Gabrg2 Gamma-aminobutyric acid receptor subunit gamma-2, Mus musculus

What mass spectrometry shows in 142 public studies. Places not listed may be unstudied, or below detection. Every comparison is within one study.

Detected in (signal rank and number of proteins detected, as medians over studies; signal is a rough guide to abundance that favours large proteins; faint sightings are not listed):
- medial prefrontal cortex | rank 770 of 2400 (1 study)
- brain | rank 1600 of 5500 (38 studies, middle half 1300 to 2200)
- corpus callosum | rank 1600 of 5100 (2 studies, 1400 to 1800)
- cerebellum | rank 1800 of 6300 (6 studies, 1200 to 3400)
- cortex | rank 1700 of 4200 (3 studies, 720 to 3400)
- brainstem | rank 1800 of 5000 (2 studies, 1100 to 2500)
- hippocampus | rank 1800 of 4500 (35 studies, middle half 1500 to 2100)
- olfactory bulb | rank 1800 of 4800 (2 studies, 1800 to 1900)
- thalamus | rank 2600 of 8800 (1 study)
- cultured hippocampal neurons | rank 1800 of 4400 (1 study)
- hippocampal neurons | rank 2400 of 7300 (2 studies, 2100 to 2700)
- prefrontal cortex | rank 2100 of 5600 (4 studies, 1200 to 3100)
- cerebral cortex | rank 2000 of 5000 (13 studies, middle half 1700 to 2300)
- hypothalamus | rank 2300 of 6700 (4 studies, 1700 to 2900)
- nucleus accumbens | rank 2200 of 5400 (1 study)
- primary neurons | rank 3000 of 9200 (1 study)
- frontal cortex | rank 2300 of 5400 (2 studies, 2000 to 2600)
- mixed forebrain culture | rank 1900 of 3300 (1 study)
- retina | rank 2400 of 5300 (6 studies, 1800 to 3800)
- dentate gyrus granule cell layer | rank 2200 of 3700 (1 study)
- ventral tegmental area | rank 2000 of 3200 (1 study)
- hippocampal CA pyramidal cell layer | rank 2200 of 3800 (1 study)
- striatum | rank 3000 of 6500 (5 studies, 2300 to 3300)
- forebrain excitatory neurons | rank 2700 of 4700 (1 study)
- cortico-hippocampal neurons | rank 2500 of 3800 (1 study)
- neural retina | rank 3500 of 6200 (2 studies, 2900 to 4100)
- cortical neurons | rank 3500 of 6000 (3 studies, 3000 to 3800)
- brain endothelial cells | rank 4600 of 7200 (1 study)

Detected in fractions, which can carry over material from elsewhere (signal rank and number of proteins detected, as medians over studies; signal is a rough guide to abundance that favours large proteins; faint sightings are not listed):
- brain, mitochondria | rank 290 of 1900 (1 study)
- brain, extracellular vesicles | rank 500 of 2100 (3 studies, 310 to 520)
- brain, membranes | rank 700 of 3700 (2 studies, 690 to 720)
- brain, synaptoneurosomes | rank 770 of 4300 (1 study)
- hippocampus, autophagic vesicles | rank 520 of 1800 (1 study)
- cerebral cortex, synaptoneurosomes | rank 1200 of 8600 (1 study)
- cerebral cortex, synaptosomes | rank 1200 of 8100 (1 study)
- hippocampus, synaptosomes | rank 1100 of 5000 (3 studies, 590 to 1200)
- cortical neuron soma, soma | rank 1700 of 5800 (1 study)
- cerebral cortex, cytosol | rank 2400 of 8200 (1 study)

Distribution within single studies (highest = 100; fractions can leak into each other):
- brain 100, kidney 11, liver 10
- brain 100, liver 11, kidney 7
- brain 100

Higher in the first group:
- 4 weeks vs 1 week of age — brain of C57BL/6J mice — 1.9x (n=9)
- P0 vs E17 — neocortex lysate of CD-1 mice — 2.7x (n=3)

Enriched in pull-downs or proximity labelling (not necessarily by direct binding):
- astrocyte TurboID endfoot pull-down vs tdTomato control pull-down, both PBS-injected — streptavidin pull-downs of biotinylated proteins from isolated cortical blood vessels of adult mice with astrocyte-specific AAV expression — 3.9x (n=3)
- astrocyte TurboID endfoot pull-down vs tdTomato control pull-down, both LPS-injected — streptavidin pull-downs of biotinylated proteins from isolated cortical blood vessels of adult mice with astrocyte-specific AAV expression — quantified only in TurboID LPS (n=3)
- light irradiation (100 mA) vs no light — biotin-labeled proteins enriched from mouse cerebellum after in vivo photo-proximity labeling with GRID2 nanobody Nb381-DBF and labeling reagent 2 — 2.4x (n=2)
- anti-α1 IP vs anti-Gria2/3 control IP — immunoprecipitates from mouse hippocampus extract — 140x (n=4)
- anti-α5 IP vs anti-Gria2/3 control IP — immunoprecipitates from mouse hippocampus extract — 33x (n=4)
- anti-Neuroligin 2 IP vs anti-Gria2/3 control IP — immunoprecipitates from mouse hippocampus extract — 15x (n=4)
- anti-α1 IP vs anti-Gria2/3 control IP — immunoprecipitates from mouse olfactory bulb extract — 170x (n=4)
- anti-α5 IP vs anti-Gria2/3 control IP — immunoprecipitates from mouse olfactory bulb extract — 16x (n=4)
- anti-Neuroligin 2 IP vs anti-Gria2/3 control IP — immunoprecipitates from mouse olfactory bulb extract — 44x (n=4)

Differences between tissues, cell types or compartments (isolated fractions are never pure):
- brain capillary fraction vs whole brain lysate — Mus musculus — 7.7x lower (n=4)
- isolated brain endothelial cells vs full brain tissue — Mus musculus — 17x lower (n=4)
- dorsal spinal cord vs dorsal root ganglia — Mus musculus — quantified only in Spinal cord (n=6)
- kidney vs brain — Mus musculus — 9.2x lower (n=2)
- kidney vs brain — Mus musculus — 15x lower (n=2)
- liver vs brain — Mus musculus — 9.7x lower (n=2)
- liver vs brain — Mus musculus — 9.3x lower (n=2)

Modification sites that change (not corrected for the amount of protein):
- S381 phosphorylation (P22723): P301S (PS19) tauopathy model vs wild type — brain (anterior left hemisphere) of mice — 2.1x higher (n=4)
- S381+T386 phosphorylation (P22723): TrkC D240A;D242A knock-in vs wild type — cortex of 4-6 week-old mice — 1.7x higher (n=4)